== Staphylococcus aureus rpoA DNA-directed RNA polymerase subunit alpha ==

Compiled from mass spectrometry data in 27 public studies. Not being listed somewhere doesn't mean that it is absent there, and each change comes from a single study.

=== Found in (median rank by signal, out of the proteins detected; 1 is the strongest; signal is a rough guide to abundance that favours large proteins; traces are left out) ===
- cultured cells; #81 of 1300 (22 studies, middle half 54 to 110)

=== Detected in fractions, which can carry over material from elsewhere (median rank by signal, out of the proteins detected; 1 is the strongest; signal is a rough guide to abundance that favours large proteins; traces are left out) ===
- cultured cells, cytoplasm; #120 of 730 (1 study)
- cultured cells, culture medium; #110 of 590 (3 studies, 33 to 130)
- cultured cells, insoluble fraction; #120 of 600 (1 study)
- cultured cells, cell surface; #130 of 660 (2 studies, 110 to 160)

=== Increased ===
- Staphylococcus aureus USA300 JE2 strains grown in Mueller-Hinton broth | monensin-resistant mutant 4 vs susceptible parent strain | 1.3x (n=2)

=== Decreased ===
- ciprofloxacin-resistant Staphylococcus aureus (strain NCTC 8325 background) | A549 cell infection environment vs TSB medium | 1.5x (n=3)
- secreted proteins from Staphylococcus aureus USA300 LAC cultures grown in TSB | 6 h vs 3 h of growth | 2.6x (n=4)
- secreted proteins from Staphylococcus aureus USA300 LAC cultures grown in TSB | 16 h vs 3 h of growth | 4.8x (n=4)
- Staphylococcus aureus USA300 JE2 cultures in BHI broth | cefazolin (16 µg/mL) vs untreated | 1.6x (n=3)
- Staphylococcus aureus JE2 (MRSA) cultures grown on agar | growth in milk vs growth on BHI | 2.4x (n=5)
- Staphylococcus aureus JE2 (MRSA) cultures grown on agar | growth in milk vs growth on bovine serum | 1.6x (n=5)